## TG 52:8

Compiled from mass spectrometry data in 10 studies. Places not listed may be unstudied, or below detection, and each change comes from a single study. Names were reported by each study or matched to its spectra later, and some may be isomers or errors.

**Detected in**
• liver (Mus musculus)	4 studies
• BT-549 cells (Homo sapiens)	1 study
• hepatocytes (Homo sapiens)	1 study
• aortic valve (Homo sapiens)	1 study
• Hep3B cells (Homo sapiens)	1 study
• epididymal adipose tissue (Mus musculus)	1 study
• cerebral cortex (Mus musculus)	1 study
• skeletal muscle (Mus musculus)	1 study
• blood serum (Mus musculus)	1 study
• inguinal adipose tissue (Mus musculus)	1 study
• perigonadal adipose tissue (Mus musculus)	1 study
• blood plasma (Mus musculus)	1 study

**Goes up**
• trans vs cis unsaturated high-fat diet [blood plasma of Ldlr-/- mice fed a high-fat diet enriched in trans unsaturated fatty acids vs blood plasma of Ldlr-/- mice fed a high-fat diet enriched in cis unsaturated fatty acids]: 2.4-fold (n=10)
• eleostearic acid (25 µM, 8 h) vs vehicle, both with non-targeting siRNA [human BT-549 breast cancer cells]: 91-fold (n=3)
• eleostearic acid (25 µM, 8 h) vs vehicle, both with ACSL1 siRNA [human BT-549 breast cancer cells]: 100-fold (n=3)
• oleic acid (24 h) vs basal medium, in wild-type PNPLA3 cells [human Hep3B cells expressing wild-type PNPLA3]: 4.6-fold (n=12)
• oleic acid (24 h) vs basal medium, in PNPLA3(I148M) cells [human Hep3B cells expressing PNPLA3(I148M)]: 3.8-fold (n=12)
• trans-fatty-acid vs cis-fatty-acid high-fat diet [liver of Ldlr-/- mice]: 2-fold (n=10)

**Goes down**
• aged (112 weeks) vs young (8 weeks) [liver of male C57BL/6J mice]: 2.8-fold (n=5)